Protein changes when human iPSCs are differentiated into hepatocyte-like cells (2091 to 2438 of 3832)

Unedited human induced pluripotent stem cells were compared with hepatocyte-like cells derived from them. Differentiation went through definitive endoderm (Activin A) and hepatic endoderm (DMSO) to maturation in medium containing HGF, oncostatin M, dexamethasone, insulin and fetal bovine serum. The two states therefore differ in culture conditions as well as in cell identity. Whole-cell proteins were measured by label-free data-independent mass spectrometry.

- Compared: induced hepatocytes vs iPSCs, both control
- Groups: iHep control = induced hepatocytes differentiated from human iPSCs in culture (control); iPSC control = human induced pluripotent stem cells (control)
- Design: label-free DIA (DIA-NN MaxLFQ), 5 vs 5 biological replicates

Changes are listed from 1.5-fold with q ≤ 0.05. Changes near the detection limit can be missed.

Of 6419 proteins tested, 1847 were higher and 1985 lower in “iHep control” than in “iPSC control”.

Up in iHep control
STX16 (Syntaxin-16): 2.5-fold, q=4e-08; CEPT1 (Choline/ethanolaminephosphotransferase 1): 2.5-fold, q=4e-07; RAB18 (Ras-related protein Rab-18): 2.5-fold, q=6e-09; NLRX1 (NLR family member X1): 2.5-fold, q=1e-06; HLA-B (HLA class I histocompatibility antigen, B alpha chain): 2.5-fold, q=4e-07; CRACD (Capping protein-inhibiting regulator of actin dynamics): 2.5-fold, q=1e-08; RMND1 (Required for meiotic nuclear division protein 1 homolog): 2.5-fold, q=3e-08; TM9SF4 (Transmembrane 9 superfamily member 4): 2.5-fold, q=6e-08; RRAS (Ras-related protein R-Ras): 2.4-fold, q=1e-05; CLCC1 (Chloride channel CLIC-like protein 1): 2.4-fold, q=4e-09; YIPF6 (Protein YIPF6): 2.4-fold, q=4e-08; CRYZ (Quinone oxidoreductase): 2.4-fold, q=5e-09; ALDOC (Fructose-bisphosphate aldolase C): 2.4-fold, q=1e-08; LETMD1 (LETM1 domain-containing protein 1): 2.4-fold, q=0.0005; TPRG1L (Tumor protein p63-regulated gene 1-like protein): 2.4-fold, q=5e-07; ASL (Argininosuccinate lyase): 2.4-fold, q=3e-06; ENTPD4 (Ectonucleoside triphosphate diphosphohydrolase 4): 2.4-fold, q=2e-07; ALG2 (Alpha-1,3/1,6-mannosyltransferase ALG2): 2.4-fold, q=1e-08; CPPED1 (Serine/threonine-protein phosphatase CPPED1): 2.4-fold, q=6e-06; ABCC5 (ATP-binding cassette sub-family C member 5): 2.4-fold, q=3e-07; COMMD8 (COMM domain-containing protein 8): 2.4-fold, q=1e-05.
IQGAP2 (Ras GTPase-activating-like protein IQGAP2): 2.4-fold, q=2e-07; CORO7 (Coronin-7): 2.4-fold, q=2e-06; FDXR (NADPH:adrenodoxin oxidoreductase, mitochondrial): 2.4-fold, q=1e-08; GOLGA5 (Golgin subfamily A member 5): 2.4-fold, q=3e-09; SEC24C (Protein transport protein Sec24C): 2.4-fold, q=4e-08; FLYWCH2 (FLYWCH family member 2): 2.4-fold, q=3e-05; RNF170 (E3 ubiquitin-protein ligase RNF170): 2.4-fold, q=6e-08; SFN (14-3-3 protein sigma): 2.4-fold, q=3e-05; PPCS (Phosphopantothenate--cysteine ligase): 2.4-fold, q=3e-06; RAB10 (Ras-related protein Rab-10): 2.4-fold, q=8e-09; SEPTIN8 (Septin-8): 2.4-fold, q=2e-07; EEA1 (Early endosome antigen 1): 2.4-fold, q=6e-09; NME6 (Nucleoside diphosphate kinase 6): 2.4-fold, q=4e-07; PCYT2 (Ethanolamine-phosphate cytidylyltransferase): 2.4-fold, q=4e-07; GBF1 (Golgi-specific brefeldin A-resistance guanine nucleotide exchange factor 1): 2.4-fold, q=3e-09; KIF1C (Kinesin-like protein KIF1C): 2.4-fold, q=4e-06; MEAK7 (MTOR-associated protein MEAK7): 2.4-fold, q=8e-09; SYAP1 (Synapse-associated protein 1): 2.4-fold, q=3e-08; ANXA7 (Annexin A7): 2.4-fold, q=2e-08; SFXN4 (Sideroflexin-4): 2.4-fold, q=6e-08; LZTS3 (Leucine zipper putative tumor suppressor 3): 2.4-fold, q=0.001.
LAMC1 (Laminin subunit gamma-1): 2.4-fold, q=8e-09; RAB5C (Ras-related protein Rab-5C): 2.4-fold, q=2e-09; FNDC3A (Fibronectin type-III domain-containing protein 3A): 2.4-fold, q=5e-07; AGPAT4 (1-acyl-sn-glycerol-3-phosphate acyltransferase delta): 2.4-fold, q=3e-06; ARL8A (ADP-ribosylation factor-like protein 8A): 2.4-fold, q=6e-08; TRAPPC5 (Trafficking protein particle complex subunit 5): 2.4-fold, q=2e-05; DYSF (Dysferlin): 2.4-fold, q=8e-09; RCN1 (Reticulocalbin-1): 2.4-fold, q=7e-07; ATOX1 (Copper transport protein ATOX1): 2.4-fold, q=1e-06; NIT2 (Omega-amidase NIT2): 2.4-fold, q=8e-09; SLC4A8 (Electroneutral sodium bicarbonate exchanger 1): 2.4-fold, q=1e-06; NUDT8 (Mitochondrial coenzyme A diphosphatase NUDT8): 2.4-fold, q=3e-06; ABLIM1 (Actin-binding LIM protein 1): 2.4-fold, q=2e-08; MYL3 (Myosin light chain 3): 2.4-fold, q=7e-05; ACBD3 (Golgi resident protein GCP60): 2.4-fold, q=7e-08; DHTKD1 (2-oxoadipate dehydrogenase complex component E1): 2.4-fold, q=1e-08; SORBS3 (Vinexin): 2.4-fold, q=4e-08; MAN2B1 (Lysosomal alpha-mannosidase): 2.4-fold, q=1e-09; ARFGAP1 (ADP-ribosylation factor GTPase-activating protein 1): 2.4-fold, q=5e-09; GM2A (Ganglioside GM2 activator): 2.4-fold, q=3e-06; PKP3 (Plakophilin-3): 2.4-fold, q=3e-05.
TMEM68 (DGAT1/2-independent enzyme synthesizing storage lipids): 2.4-fold, q=5e-07; RRBP1 (Ribosome-binding protein 1): 2.4-fold, q=1e-08; OSBPL9 (Oxysterol-binding protein-related protein 9): 2.4-fold, q=5e-08; TOMM40L (Mitochondrial import receptor subunit TOM40B): 2.3-fold, q=0.0007; TEX264 (Testis-expressed protein 264): 2.3-fold, q=2e-06; TMEM245 (Transmembrane protein 245): 2.3-fold, q=0.003; MAPK1 (Mitogen-activated protein kinase 1): 2.3-fold, q=1e-08; PFKL (ATP-dependent 6-phosphofructokinase, liver type): 2.3-fold, q=2e-08; NAPG (Gamma-soluble NSF attachment protein): 2.3-fold, q=1e-08; ADD1 (Alpha-adducin): 2.3-fold, q=3e-09; GRAMD4 (GRAM domain-containing protein 4): 2.3-fold, q=8e-07; LRP1 (Prolow-density lipoprotein receptor-related protein 1): 2.3-fold, q=1e-09; SARM1 (NAD(+) hydrolase SARM1): 2.3-fold, q=2e-06; EPCAM (Epithelial cell adhesion molecule): 2.3-fold, q=5e-08; ZNF823 (Zinc finger protein 823): 2.3-fold, q=0.0009; ITGA2 (Integrin alpha-2): 2.3-fold, q=1e-08; MOGS (Mannosyl-oligosaccharide glucosidase): 2.3-fold, q=1e-08; COPA (Coatomer subunit alpha): 2.3-fold, q=1e-08; PALS1 (Protein PALS1): 2.3-fold, q=1e-08; ACTN4 (Alpha-actinin-4): 2.3-fold, q=4e-07; LMNA (Prelamin-A/C): 2.3-fold, q=1e-06.
GXYLT1 (Glucoside xylosyltransferase 1): 2.3-fold, q=1e-07; TGOLN2 (Trans-Golgi network integral membrane protein 2): 2.3-fold, q=6e-07; AKR7A2 (Aflatoxin B1 aldehyde reductase member 2): 2.3-fold, q=3e-08; CTSV (Cathepsin L2): 2.3-fold, q=1e-08; ACAD10 (Acyl-CoA dehydrogenase family member 10): 2.3-fold, q=4e-07; RAB14 (Ras-related protein Rab-14): 2.3-fold, q=2e-08; CPVL (Probable serine carboxypeptidase CPVL): 2.3-fold, q=5e-08; MYL12B/MYL12A (Myosin regulatory light chain 12B): 2.3-fold, q=4e-07; HADHB (Trifunctional enzyme subunit beta, mitochondrial): 2.3-fold, q=3e-09; RABEP1 (Rab GTPase-binding effector protein 1): 2.3-fold, q=7e-05; GAB1 (GRB2-associated-binding protein 1): 2.3-fold, q=0.0002; SEPTIN7 (Septin-7): 2.3-fold, q=7e-08; PGS1 (CDP-diacylglycerol--glycerol-3-phosphate 3-phosphatidyltransferase, mitochondrial): 2.3-fold, q=8e-07; RDX (Radixin): 2.3-fold, q=4e-08; REPS2 (RalBP1-associated Eps domain-containing protein 2): 2.3-fold, q=5e-05; MON2 (Protein MON2 homolog): 2.3-fold, q=2e-05; FHIP2A (FHF complex subunit HOOK interacting protein 2A): 2.3-fold, q=7e-05; ANXA1 (Annexin A1): 2.3-fold, q=5e-07; RALGAPA2 (Ral GTPase-activating protein subunit alpha-2): 2.3-fold, q=1e-06; AGL (Glycogen debranching enzyme): 2.3-fold, q=9e-07; SH2B1 (SH2B adapter protein 1): 2.3-fold, q=0.002.
SRC (Proto-oncogene tyrosine-protein kinase Src): 2.3-fold, q=8e-09; CASK (Peripheral plasma membrane protein CASK): 2.3-fold, q=1e-09; ACO1 (Cytoplasmic aconitate hydratase): 2.3-fold, q=4e-09; BCKDHB (2-oxoisovalerate dehydrogenase subunit beta, mitochondrial): 2.3-fold, q=6e-09; ST3GAL2 (CMP-N-acetylneuraminate-beta-galactosamide-alpha-2,3-sialyltransferase 2): 2.3-fold, q=8e-05; MAOA (Amine oxidase [flavin-containing] A): 2.3-fold, q=2e-07; ACOX1 (Peroxisomal acyl-coenzyme A oxidase 1): 2.3-fold, q=2e-08; SERPINH1 (Serpin H1): 2.3-fold, q=1e-07; DENND6A (Protein DENND6A): 2.3-fold, q=0.001; PPFIBP1 (Liprin-beta-1): 2.3-fold, q=3e-09; RCN3 (Reticulocalbin-3): 2.3-fold, q=6e-07; AP1M1 (AP-1 complex subunit mu-1): 2.3-fold, q=4e-09; SSR3 (Translocon-associated protein subunit gamma): 2.3-fold, q=3e-08; WDR81 (WD repeat-containing protein 81): 2.3-fold, q=5e-05; SLC25A3 (Solute carrier family 25 member 3): 2.3-fold, q=1e-08; MTARC2 (Mitochondrial amidoxime reducing component 2): 2.3-fold, q=3e-06; PGLS (6-phosphogluconolactonase): 2.3-fold, q=6e-05; PICALM (Phosphatidylinositol-binding clathrin assembly protein): 2.3-fold, q=1e-06; TRPM4 (Transient receptor potential cation channel subfamily M member 4): 2.3-fold, q=0.005; GALNT12 (Polypeptide N-acetylgalactosaminyltransferase 12): 2.3-fold, q=2e-08; TPST1 (Protein-tyrosine sulfotransferase 1): 2.3-fold, q=7e-07.
COPB2 (Coatomer subunit beta'): 2.3-fold, q=2e-08; FUCA2 (Plasma alpha-L-fucosidase): 2.3-fold, q=2e-08; GGCX (Vitamin K-dependent gamma-carboxylase): 2.3-fold, q=1e-08; TRAM2 (Translocating chain-associated membrane protein 2): 2.3-fold, q=5e-05; WWOX (WW domain-containing oxidoreductase): 2.2-fold, q=1e-06; RP2 (Protein XRP2): 2.2-fold, q=2e-06; CHMP2A (Charged multivesicular body protein 2a): 2.2-fold, q=0.0008; DNPH1 (5-hydroxymethyl-dUMP N-hydrolase): 2.2-fold, q=5e-07; HMGA2 (High mobility group protein HMGI-C): 2.2-fold, q=1e-07; TBC1D9B (TBC1 domain family member 9B): 2.2-fold, q=0.0001; CA2 (Carbonic anhydrase 2): 2.2-fold, q=7e-06; RAB27A (Ras-related protein Rab-27A): 2.2-fold, q=1e-06; SIPA1L1 (Signal-induced proliferation-associated 1-like protein 1): 2.2-fold, q=2e-06; INF2 (Inverted formin-2): 2.2-fold, q=7e-08; MYL9 (Myosin regulatory light polypeptide 9): 2.2-fold, q=7e-07; STX5 (Syntaxin-5): 2.2-fold, q=6e-08; CENPV (Centromere protein V): 2.2-fold, q=5e-08; POFUT2 (GDP-fucose protein O-fucosyltransferase 2): 2.2-fold, q=1e-07; L2HGDH (L-2-hydroxyglutarate dehydrogenase, mitochondrial): 2.2-fold, q=1e-07; PDCD4 (Programmed cell death protein 4): 2.2-fold, q=0.0002; ATG5 (Autophagy protein 5): 2.2-fold, q=1e-05.
SUCO (SUN domain-containing ossification factor): 2.2-fold, q=0.0003; NEU1 (Sialidase-1): 2.2-fold, q=8e-08; ABHD10 (Palmitoyl-protein thioesterase ABHD10, mitochondrial): 2.2-fold, q=1e-07; GFPT1 (Glutamine--fructose-6-phosphate aminotransferase [isomerizing] 1): 2.2-fold, q=7e-08; HNRNPH3 (Heterogeneous nuclear ribonucleoprotein H3): 2.2-fold, q=1e-08; SPATS2 (Spermatogenesis-associated serine-rich protein 2): 2.2-fold, q=3e-06; RALY (RNA-binding protein Raly): 2.2-fold, q=1e-06; SLC38A10 (Solute carrier family 38 member 10): 2.2-fold, q=2e-07; PDLIM1 (PDZ and LIM domain protein 1): 2.2-fold, q=4e-09; BMP2K (BMP-2-inducible protein kinase): 2.2-fold, q=0.0001; TJP3 (Tight junction protein ZO-3): 2.2-fold, q=6e-07; SELENBP1 (Methanethiol oxidase): 2.2-fold, q=9e-08; CREG1 (Protein CREG1): 2.2-fold, q=1e-08; SDHB (Succinate dehydrogenase [ubiquinone] iron-sulfur subunit, mitochondrial): 2.2-fold, q=1e-07; OSTC (Oligosaccharyltransferase complex subunit OSTC): 2.2-fold, q=0.0003; PDHB (Pyruvate dehydrogenase E1 component subunit beta, mitochondrial): 2.2-fold, q=1e-06; NPR2 (Atrial natriuretic peptide receptor 2): 2.2-fold, q=5e-05; IDH1 (Isocitrate dehydrogenase [NADP] cytoplasmic): 2.2-fold, q=2e-08; TCIRG1 (V-type proton ATPase 116 kDa subunit a 3): 2.2-fold, q=1e-06; PLEC (Plectin): 2.2-fold, q=2e-08; KDM4B (Lysine-specific demethylase 4B): 2.2-fold, q=5e-06.
OPTN (Optineurin): 2.2-fold, q=4e-05; BLOC1S3 (Biogenesis of lysosome-related organelles complex 1 subunit 3): 2.2-fold, q=1e-05; VAPA (Vesicle-associated membrane protein-associated protein A): 2.2-fold, q=7e-07; KIAA0319L (Dyslexia-associated protein KIAA0319-like protein): 2.2-fold, q=4e-07; WDR13 (WD repeat-containing protein 13): 2.2-fold, q=2e-05; RELL1 (RELT-like protein 1): 2.2-fold, q=1e-06.

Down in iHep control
UBE4B (Ubiquitin conjugation factor E4 B): 2.2-fold, q=7e-07; TMA16 (Translation machinery-associated protein 16): 2.2-fold, q=2e-08; PRCC (Proline-rich protein PRCC): 2.2-fold, q=1e-07; LOXL2 (Lysyl oxidase homolog 2): 2.2-fold, q=0.001; POLR3C (DNA-directed RNA polymerase III subunit RPC3): 2.2-fold, q=0.0008; PITHD1 (PITH domain-containing protein 1): 2.2-fold, q=5e-07; ITGB5 (Integrin beta-5): 2.2-fold, q=9e-09; CDC6 (Cell division control protein 6 homolog): 2.2-fold, q=1e-05; EIF3K (Eukaryotic translation initiation factor 3 subunit K): 2.2-fold, q=2e-08.
B3GNT2 (N-acetyllactosaminide beta-1,3-N-acetylglucosaminyltransferase 2): 2.2-fold, q=2e-06; CLP1 (Polyribonucleotide 5'-hydroxyl-kinase Clp1): 2.2-fold, q=3e-06; PRRC2B (Protein PRRC2B): 2.2-fold, q=2e-08; PUS1 (Pseudouridylate synthase 1 homolog): 2.2-fold, q=2e-07; USP22 (Ubiquitin carboxyl-terminal hydrolase 22): 2.2-fold, q=1e-06; ZBTB33 (Transcriptional regulator Kaiso): 2.2-fold, q=6e-05; ZNF771 (Zinc finger protein 771): 2.2-fold, q=5e-06; MARS1 (Methionine--tRNA ligase, cytoplasmic): 2.2-fold, q=1e-08; NPM1 (Nucleophosmin): 2.2-fold, q=1e-07.
XPO1 (Exportin-1): 2.2-fold, q=4e-08; MCRIP2 (MAPK regulated corepressor interacting protein 2): 2.2-fold, q=2e-05; HDAC2 (Histone deacetylase 2): 2.2-fold, q=2e-05; UMPS (Uridine 5'-monophosphate synthase): 2.2-fold, q=2e-08; FPGS (Folylpolyglutamate synthase, mitochondrial): 2.2-fold, q=3e-06; RPP30 (Ribonuclease P protein subunit p30): 2.2-fold, q=9e-08; G3BP1 (Ras GTPase-activating protein-binding protein 1): 2.2-fold, q=2e-08; NOP9 (Nucleolar protein 9): 2.2-fold, q=2e-08; RCL1 (RNA 3'-terminal phosphate cyclase-like protein): 2.2-fold, q=0.001.
ORC3 (Origin recognition complex subunit 3): 2.2-fold, q=0.004; PPIA (Peptidyl-prolyl cis-trans isomerase A): 2.2-fold, q=4e-06; TBL3 (Transducin beta-like protein 3): 2.2-fold, q=5e-07; MAEA (E3 ubiquitin-protein transferase MAEA): 2.2-fold, q=0.003; CHD4 (Chromodomain-helicase-DNA-binding protein 4): 2.2-fold, q=6e-07; CRIPT (Cysteine-rich PDZ-binding protein): 2.2-fold, q=0.0002; NACC1 (Nucleus accumbens-associated protein 1): 2.2-fold, q=3e-06; TAF5L (TAF5-like RNA polymerase II p300/CBP-associated factor-associated factor 65 kDa subunit 5L): 2.2-fold, q=0.0003; ESRP1 (Epithelial splicing regulatory protein 1): 2.2-fold, q=8e-09.
POGLUT1 (Protein O-glucosyltransferase 1): 2.2-fold, q=9e-07; CCT6A (T-complex protein 1 subunit zeta): 2.2-fold, q=2e-09; AS3MT (Arsenite methyltransferase): 2.2-fold, q=1e-05; EIF1AX (Eukaryotic translation initiation factor 1A, X-chromosomal): 2.2-fold, q=5e-08; H4C1 (Histone H4): 2.2-fold, q=3e-08; GNAO1 (Guanine nucleotide-binding protein G(o) subunit alpha): 2.2-fold, q=3e-06; NUP50 (Nuclear pore complex protein Nup50): 2.2-fold, q=3e-09; NACA (Nascent polypeptide-associated complex subunit alpha, muscle-specific form): 2.2-fold, q=8e-07; MTO1 (5-taurinomethyluridine-[tRNA] synthase subunit MTO1, mitochondrial): 2.2-fold, q=9e-05.
CEP44 (Centrosomal protein of 44 kDa): 2.2-fold, q=2e-05; OCIAD2 (OCIA domain-containing protein 2): 2.2-fold, q=2e-06; POLR2D (DNA-directed RNA polymerase II subunit RPB4): 2.2-fold, q=0.009; GTF2F1 (General transcription factor IIF subunit 1): 2.2-fold, q=4e-08; DDX6 (Probable ATP-dependent RNA helicase DDX6): 2.2-fold, q=6e-09; CCT7 (T-complex protein 1 subunit eta): 2.2-fold, q=2e-08; EEF1A1/EEF1A1P5 (Elongation factor 1-alpha 1): 2.2-fold, q=3e-08; EPB41L2 (Band 4.1-like protein 2): 2.2-fold, q=1e-08; CHORDC1 (Cysteine and histidine-rich domain-containing protein 1): 2.2-fold, q=9e-07.
CTCF (Transcriptional repressor CTCF): 2.2-fold, q=1e-08; TCP1 (T-complex protein 1 subunit alpha): 2.2-fold, q=8e-08; POLR2C (DNA-directed RNA polymerase II subunit RPB3): 2.2-fold, q=2e-07; RPL15 (Large ribosomal subunit protein eL15): 2.2-fold, q=1e-06; CCT4 (T-complex protein 1 subunit delta): 2.2-fold, q=3e-08; EEF2 (Elongation factor 2): 2.2-fold, q=8e-08; NOL7 (U3 small nucleolar RNA-associated protein NOL7): 2.2-fold, q=3e-07; RFC5 (Replication factor C subunit 5): 2.2-fold, q=3e-07; MRRF (Ribosome-recycling factor, mitochondrial): 2.2-fold, q=1e-06.
TRIM71 (E3 ubiquitin-protein ligase TRIM71): 2.2-fold, q=3e-08; NCL (Nucleolin): 2.2-fold, q=9e-09; NUP153 (Nuclear pore complex protein Nup153): 2.2-fold, q=2e-08; ZNF443 (Zinc finger protein 443): 2.2-fold, q=0.001; ZC3H4 (Zinc finger CCCH domain-containing protein 4): 2.2-fold, q=2e-08; MTA1 (Metastasis-associated protein MTA1): 2.1-fold, q=2e-08; UNG (Uracil-DNA glycosylase): 2.1-fold, q=8e-06; RPL35 (Large ribosomal subunit protein uL29): 2.1-fold, q=1e-07; GRWD1 (Glutamate-rich WD repeat-containing protein 1): 2.1-fold, q=2e-06.
ZNF281 (Zinc finger protein 281): 2.1-fold, q=3e-06; ZNF787 (Zinc finger protein 787): 2.1-fold, q=8e-07; AASDHPPT (L-aminoadipate-semialdehyde dehydrogenase-phosphopantetheinyl transferase): 2.1-fold, q=7e-07; RPS10 (Small ribosomal subunit protein eS10): 2.1-fold, q=1e-08; NTPCR (Cancer-related nucleoside-triphosphatase): 2.1-fold, q=5e-09; IPO5 (Importin-5): 2.1-fold, q=3e-08; GRK6 (G protein-coupled receptor kinase 6): 2.1-fold, q=4e-07; CCT5 (T-complex protein 1 subunit epsilon): 2.1-fold, q=2e-08; SETD2 (Histone-lysine N-methyltransferase SETD2): 2.1-fold, q=1e-06.
AUP1 (Lipid droplet-regulating VLDL assembly factor AUP1): 2.1-fold, q=2e-08; POP5 (Ribonuclease P/MRP protein subunit POP5): 2.1-fold, q=1e-05; ILKAP (Integrin-linked kinase-associated serine/threonine phosphatase 2C): 2.1-fold, q=2e-05; NLN (Neurolysin, mitochondrial): 2.1-fold, q=4e-09; WDR77 (Methylosome protein WDR77): 2.1-fold, q=7e-08; MOB1B/MOB1A (MOB kinase activator 1B): 2.1-fold, q=5e-07; KIF1A (Kinesin-like protein KIF1A): 2.1-fold, q=5e-06; DHCR24 (Delta(24)-sterol reductase): 2.1-fold, q=1e-07; PRPS2 (Ribose-phosphate pyrophosphokinase 2): 2.1-fold, q=4e-06.
NFYC (Nuclear transcription factor Y subunit gamma): 2.1-fold, q=8e-05; DDX52 (Probable ATP-dependent RNA helicase DDX52): 2.1-fold, q=1e-06; RBPMS2 (RNA-binding protein with multiple splicing 2): 2.1-fold, q=3e-07; USP19 (Ubiquitin carboxyl-terminal hydrolase 19): 2.1-fold, q=2e-06; SUPT16H (FACT complex subunit SPT16): 2.1-fold, q=2e-05; NSRP1 (Nuclear speckle splicing regulatory protein 1): 2.1-fold, q=7e-06; ATP1B3 (Sodium/potassium-transporting ATPase subunit beta-3): 2.1-fold, q=1e-07; DDAH1 (N(G),N(G)-dimethylarginine dimethylaminohydrolase 1): 2.1-fold, q=4e-08; POLR2H (DNA-directed RNA polymerases I, II, and III subunit RPABC3): 2.1-fold, q=7e-08.
BID (BH3-interacting domain death agonist): 2.1-fold, q=3e-06; LDHA (L-lactate dehydrogenase A chain): 2.1-fold, q=3e-07; IPO8 (Importin-8): 2.1-fold, q=4e-06; CMSS1 (Protein CMSS1): 2.1-fold, q=8e-05; GTF3A (Transcription factor IIIA): 2.1-fold, q=0.0004; SMG7 (Nonsense-mediated mRNA decay factor SMG7): 2.1-fold, q=0.0002; AAAS (Aladin): 2.1-fold, q=2e-07; BTF3 (Transcription factor BTF3): 2.1-fold, q=1e-06; LGALS1 (Galectin-1): 2.1-fold, q=2e-05.
RPS12 (Small ribosomal subunit protein eS12): 2.1-fold, q=1e-08; UBAP2 (Ubiquitin-associated protein 2): 2.1-fold, q=4e-06; UTP4 (U3 small nucleolar RNA-associated protein 4 homolog): 2.1-fold, q=6e-06; ZFC3H1 (Zinc finger C3H1 domain-containing protein): 2.1-fold, q=3e-06; MTA2 (Metastasis-associated protein MTA2): 2.1-fold, q=9e-08; RDH11 (Retinol dehydrogenase 11): 2.1-fold, q=5e-08; SPRYD4 (SPRY domain-containing protein 4): 2.1-fold, q=1e-06; DNTTIP2 (Deoxynucleotidyltransferase terminal-interacting protein 2): 2.1-fold, q=2e-05; SPART (Spartin): 2.1-fold, q=1e-07.
ATRX (Transcriptional regulator ATRX): 2.1-fold, q=0.0002; RNF5 (E3 ubiquitin-protein ligase RNF5): 2.1-fold, q=5e-06; TRUB1 (Pseudouridylate synthase TRUB1): 2.1-fold, q=9e-07; PCM1 (Pericentriolar material 1 protein): 2.1-fold, q=2e-05; ARMCX1 (Armadillo repeat-containing X-linked protein 1): 2.1-fold, q=1e-07; METTL16 (RNA N(6)-adenosine-methyltransferase METTL16): 2.1-fold, q=8e-05; PTPN2 (Tyrosine-protein phosphatase non-receptor type 2): 2.1-fold, q=1e-07; KDM1A (Lysine-specific histone demethylase 1A): 2.1-fold, q=1e-08; RBBP7 (Histone-binding protein RBBP7): 2.1-fold, q=4e-08.
PTPRG (Receptor-type tyrosine-protein phosphatase gamma): 2.1-fold, q=2e-06; STK38L (Serine/threonine-protein kinase 38-like): 2.1-fold, q=8e-06; PUM3 (Pumilio homolog 3): 2.1-fold, q=3e-07; SEMA4B (Semaphorin-4B): 2.1-fold, q=9e-07; LSM14B (Protein LSM14 homolog B): 2.1-fold, q=7e-05; RNF2 (E3 ubiquitin-protein ligase RING2): 2.1-fold, q=3e-07; ABI2 (Abl interactor 2): 2.1-fold, q=7e-08; RNF20 (E3 ubiquitin-protein ligase BRE1A): 2.1-fold, q=1e-07; RPS7 (Small ribosomal subunit protein eS7): 2.1-fold, q=3e-07.
ANKRD28 (Serine/threonine-protein phosphatase 6 regulatory ankyrin repeat subunit A): 2.1-fold, q=1e-05; LCMT1 (Leucine carboxyl methyltransferase 1): 2.1-fold, q=1e-05; PREP (Prolyl endopeptidase): 2.1-fold, q=8e-07; FARSB (Phenylalanine--tRNA ligase beta subunit): 2.1-fold, q=3e-08; HSPA14 (Heat shock 70 kDa protein 14): 2.1-fold, q=3e-06; GATB (Glutamyl-tRNA(Gln) amidotransferase subunit B, mitochondrial): 2.1-fold, q=3e-07; PGPEP1 (Pyroglutamyl-peptidase 1): 2.1-fold, q=6e-05; GNL3 (Guanine nucleotide-binding protein-like 3): 2.1-fold, q=5e-08; LARS1 (Leucine--tRNA ligase, cytoplasmic): 2.1-fold, q=1e-07.
ZNF629 (Zinc finger protein 629): 2.1-fold, q=6e-07; PPM1G (Protein phosphatase 1G): 2.1-fold, q=7e-07; NOC4L (Nucleolar complex protein 4 homolog): 2.1-fold, q=3e-07; PARG (Poly(ADP-ribose) glycohydrolase): 2-fold, q=6e-06; KIN (DNA/RNA-binding protein KIN17): 2-fold, q=7e-06; TXNDC15 (Thioredoxin domain-containing protein 15): 2-fold, q=9e-07; PLSCR1 (Phospholipid scramblase 1): 2-fold, q=2e-06; WDR12 (Ribosome biogenesis protein WDR12): 2-fold, q=0.0007; DLG5 (Disks large homolog 5): 2-fold, q=3e-05.
ZNF331 (Zinc finger protein 331): 2-fold, q=0.0001; POP4 (Ribonuclease P protein subunit p29): 2-fold, q=6e-08; RPS19 (Small ribosomal subunit protein eS19): 2-fold, q=3e-07; ZNF24 (Zinc finger protein 24): 2-fold, q=3e-06; RPS14 (Small ribosomal subunit protein uS11): 2-fold, q=5e-07; PDE3B (cGMP-inhibited 3',5'-cyclic phosphodiesterase 3B): 2-fold, q=0.04; ANAPC7 (Anaphase-promoting complex subunit 7): 2-fold, q=3e-07; RAB13 (Ras-related protein Rab-13): 2-fold, q=7e-07; RNF167 (E3 ubiquitin-protein ligase RNF167): 2-fold, q=7e-06.
RPS17 (Small ribosomal subunit protein eS17): 2-fold, q=4e-07; GTF2E1 (General transcription factor IIE subunit 1): 2-fold, q=4e-06; MAK16 (Protein MAK16 homolog): 2-fold, q=3e-06; CLUH (Clustered mitochondria protein homolog): 2-fold, q=2e-06; RFC4 (Replication factor C subunit 4): 2-fold, q=6e-07; HEXIM2 (Protein HEXIM2): 2-fold, q=2e-05; ANKRD11 (Ankyrin repeat domain-containing protein 11): 2-fold, q=0.02; TCF20 (Transcription factor 20): 2-fold, q=2e-05; ZNF330 (Zinc finger protein 330): 2-fold, q=4e-05.
ICE2 (Little elongation complex subunit 2): 2-fold, q=0.0003; GLRX3 (Glutaredoxin-3): 2-fold, q=2e-08; BRD9 (Bromodomain-containing protein 9): 2-fold, q=2e-07.